## Staphylococcus aureus SAUSA300_0943 (Acetyltransferase, GNAT family family)

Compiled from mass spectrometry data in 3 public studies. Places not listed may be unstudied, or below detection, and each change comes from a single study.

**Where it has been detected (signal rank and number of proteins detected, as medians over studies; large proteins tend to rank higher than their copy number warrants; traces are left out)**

cultured cells — no. 1000 of 1900 (2 studies, 990 to 1100)

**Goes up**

cefazolin (16 µg/mL) vs untreated, in Staphylococcus aureus USA300 JE2 cultures in BHI broth: 2.3-fold (n=3)

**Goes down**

6 µM L15 (5 h) vs DMSO, in Staphylococcus aureus USA300 Lac (JE2) cells: 1.5-fold (n=4)